## dstn, Destrin, actin depolymerizing factor in Xenopus tropicalis

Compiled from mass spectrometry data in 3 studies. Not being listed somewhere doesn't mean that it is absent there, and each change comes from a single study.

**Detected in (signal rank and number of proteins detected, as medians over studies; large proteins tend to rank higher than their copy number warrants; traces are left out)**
toe tip [rank 64 of 2300 (1 study)]
toe tip with claw [rank 64 of 2100 (1 study)]
back skin [rank 73 of 2100 (1 study)]
stratum corneum [rank 37 of 290 (1 study)]

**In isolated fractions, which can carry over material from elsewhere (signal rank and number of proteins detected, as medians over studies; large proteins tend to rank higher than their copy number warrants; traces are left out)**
skin, stratum corneum [rank 110 of 1200 (1 study)]